## CHLRE_12g519100v5, acetyl-CoA carboxytransferase, Chlamydomonas reinhardtii

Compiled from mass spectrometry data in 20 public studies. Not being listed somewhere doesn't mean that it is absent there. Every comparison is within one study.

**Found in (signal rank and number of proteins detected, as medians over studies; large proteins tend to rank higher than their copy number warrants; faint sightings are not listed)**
* cultured cells: rank 300 of 2300 (15 studies, middle half 240 to 380)

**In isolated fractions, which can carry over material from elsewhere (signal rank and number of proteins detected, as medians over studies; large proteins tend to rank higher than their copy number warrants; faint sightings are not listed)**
* cultured cells, thylakoids: rank 300 of 2200 (1 study)
* cultured cells, membranes: rank 330 of 1800 (1 study)
* cultured cells, thylakoid membranes: rank 330 of 1300 (1 study)
* cultured cells, extracellular vesicles: rank 390 of 1400 (1 study)

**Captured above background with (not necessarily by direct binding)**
* anti-HA pull-downs from Chlamydomonas reinhardtii cells | HA-tagged uS3 pull-down (chloramphenicol) vs wild-type untagged control pull-down | 12x (n=3)